## LOC107951402 Malic enzyme in Gossypium hirsutum

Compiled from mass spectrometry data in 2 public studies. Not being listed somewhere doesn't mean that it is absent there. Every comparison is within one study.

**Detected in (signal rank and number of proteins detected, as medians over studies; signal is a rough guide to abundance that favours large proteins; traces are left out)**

- mature pollen: rank 200 of 4400 (1 study)
- pollen: rank 150 of 810 (1 study)
- pollen, binucleate microspore stage: rank 840 of 4500 (1 study)
- pollen, uninucleate microspore stage: rank 1000 of 4400 (1 study)
- pollen, tetrad stage: rank 2500 of 4400 (1 study)